SLM1 Phosphatidylinositol 4,5-bisphosphate-binding protein SLM1 in Saccharomyces cerevisiae [P40485]

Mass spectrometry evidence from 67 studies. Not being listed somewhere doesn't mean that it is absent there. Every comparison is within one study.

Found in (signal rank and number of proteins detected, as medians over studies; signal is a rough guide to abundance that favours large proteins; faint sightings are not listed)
  meiotic cells  rank 1300 of 2600 (1 study)
  colonies  rank 1300 of 2500 (1 study)
  cultured cells  rank 1700 of 3600 (50 studies, middle half 1400 to 2000)

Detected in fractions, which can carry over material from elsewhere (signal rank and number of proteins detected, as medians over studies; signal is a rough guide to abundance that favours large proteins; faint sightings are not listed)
  cultured cells, vacuoles  rank 280 of 1200 (3 studies, 250 to 610)
  cultured cells, crude membranes  rank 730 of 3500 (1 study)
  cultured cells, chromatin  rank 920 of 4300 (2 studies, 610 to 1200)
  cultured cells, mitochondria  rank 940 of 3500 (2 studies, 790 to 1100)
  cultured cells, 12,000 g pellet  rank 1000 of 3600 (1 study)

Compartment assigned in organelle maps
  plasma membrane  yeast cells

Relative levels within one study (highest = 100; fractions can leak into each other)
  fractions of cultured cells: ER membranes, Rtn1 immunoisolation 100, crude membranes 53, whole 24, carbonate-washed membranes 22
  fractions of cultured cells: 12,000 g pellet 100, 6,000 g pellet 84, 1,000 g pellet 58, 3,000 g pellet 53, down to 78,000 g pellet 2

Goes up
  wild-type Saccharomyces cerevisiae cells grown in SCD medium; tunicamycin (4 h) vs untreated: 2-fold (n=4)
  wild-type Saccharomyces cerevisiae cells grown in SCD medium; tunicamycin (4 h) vs untreated, in rpn4 deletion cells: 1.5-fold (n=4)
  Saccharomyces cerevisiae cells; 37 °C for 60 min vs 25 °C, Hsf1-depleted Msn2/4-deleted cells: 2.3-fold (n=3)
  Saccharomyces cerevisiae BY4741 cells; 2 h glycerol at 37°C vs glucose, wild type: 1.7-fold (n=4)
  haploid Saccharomyces cerevisiae cells grown in SCD medium; prior heat shock vs no heat shock, 1 h glucose starvation: 1.6-fold (n=4)
  haploid Saccharomyces cerevisiae cells grown in SCD medium; prior heat shock vs no heat shock, 20 h glucose starvation: 1.7-fold (n=4)

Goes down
  clarified lysate of Saccharomyces cerevisiae BY4742 cells from log-phase culture; desiccated and rehydrated soluble fraction vs total lysate: 1.9-fold (n=3)

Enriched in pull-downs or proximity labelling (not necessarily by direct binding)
  anti-HA pull-downs from Saccharomyces cerevisiae cell lysates; HA-PUB1 WT pull-down vs background control pull-down: 4.2-fold (n=5)
  anti-HA pull-downs from Saccharomyces cerevisiae cell lysates; HA-PUB1 mutant N pull-down vs background control pull-down: 2.6-fold (n=5)
  cobalt-affinity pull-downs from UV-irradiated Saccharomyces cerevisiae W303 cells; His-Hsc82 pull-down vs untagged strain pull-down: 2.4-fold (n=3)
  TAP pull-downs from Saccharomyces cerevisiae BY4741 cells grown in YPD; Prp43-TAP pull-down vs untagged control pull-down: 7.8-fold (n=4)
  streptavidin pull-downs of desthiobiotin-labeled proteins from Saccharomyces cerevisiae cells; DestniID-Odc1 proximity labeling vs empty-vector control: quantified only in DestniID-Odc1 (n=3)

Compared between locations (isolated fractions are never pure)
  high-speed sedimentation fractions of cross-linked lysate of Saccharomyces cerevisiae cells expressing Myc-tagged Tpk3; pellet vs supernatant fraction, unstressed: 3.9-fold higher (n=3)

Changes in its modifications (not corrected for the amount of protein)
  S145 phosphorylation (P40485): Saccharomyces cerevisiae cells grown in SD medium; 8 days of starvation vs exponential growth, both untreated: 2.1-fold lower (n=3)
  S150 phosphorylation (P40485): Saccharomyces cerevisiae cells grown in SD medium; PKA inhibitor vs untreated, in exponential growth: 2.4-fold higher (n=3)
  S150 phosphorylation (P40485): Saccharomyces cerevisiae cells grown in SD medium; 8 days of starvation vs exponential growth, both untreated: 4.3-fold lower (n=3)
  S153 phosphorylation (P40485): Saccharomyces cerevisiae cells grown in SD medium; PKA inhibitor vs untreated, in exponential growth: 2.5-fold higher (n=3)
  S153 phosphorylation (P40485): Saccharomyces cerevisiae cells grown in SD medium; 8 days of starvation vs exponential growth, both untreated: 4.2-fold lower (n=3)
  S153 phosphorylation (P40485): Saccharomyces cerevisiae BY4741 cells; starvation vs exponential growth: 3-fold lower (n=2)
  S157 and/or S158 phosphorylation (P40485): Saccharomyces cerevisiae BY4741 cells; starvation vs exponential growth: 3.5-fold lower (n=2)
  S530 phosphorylation (P40485): Saccharomyces cerevisiae cells grown in synthetic dextrose complete medium; rapamycin for 1 h vs untreated, in npr1 deletion cells: 1.5-fold lower (n=3)
  S530 phosphorylation (P40485): Saccharomyces cerevisiae wild-type cells grown in synthetic dextrose complete medium; nitrogen starvation vs exponential growth, wild type: 1.6-fold lower (n=6)
  S532 phosphorylation (P40485): Saccharomyces cerevisiae wild-type cells grown in synthetic dextrose complete medium; nitrogen starvation vs exponential growth, wild type: 1.6-fold higher (n=6)
  S612 phosphorylation (P40485): Saccharomyces cerevisiae BY4741 cells; starvation vs exponential growth: 4.2-fold higher (n=2)